## ACTG2 (actin gamma 2, smooth muscle) in Sus scrofa

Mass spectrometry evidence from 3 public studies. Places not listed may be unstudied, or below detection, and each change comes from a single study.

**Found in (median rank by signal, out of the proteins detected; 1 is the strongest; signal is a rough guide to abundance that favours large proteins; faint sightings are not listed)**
• fermented sausage (Sus scrofa with Lactococcus lactis)  no. 77 of 1900 (1 study)
• longissimus dorsi muscle  no. 1900 of 5100 (1 study)

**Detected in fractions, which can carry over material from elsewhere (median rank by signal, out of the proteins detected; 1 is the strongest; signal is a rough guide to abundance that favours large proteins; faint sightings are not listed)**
• stomach, decellularized extracellular matrix  no. 7 of 190 (1 study)
• small intestine, decellularized extracellular matrix  no. 70 of 730 (1 study)
• stomach, extracellular matrix  no. 120 of 560 (1 study)

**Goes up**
• 6 months vs 0 months old, large-body Lijiang pigs, in longissimus dorsi muscle of large-body Lijiang pigs: 1.9× (n=3)